== Chlorocebus sabaeus LPP, LIM domain containing preferred translocation partner in lipoma ==

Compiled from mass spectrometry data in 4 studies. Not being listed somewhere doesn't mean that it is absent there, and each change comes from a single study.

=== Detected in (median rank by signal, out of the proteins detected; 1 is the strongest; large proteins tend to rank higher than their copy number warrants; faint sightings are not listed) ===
- Vero E6 cells — no. 1300 of 5100 (2 studies, 320 to 2300)
- Vero E6 cells (Chlorocebus sabaeus with Severe acute respiratory syndrome coronavirus 2) — no. 1500 of 4400 (3 studies, 270 to 2200)
- COS-7 cells — no. 3000 of 7900 (1 study)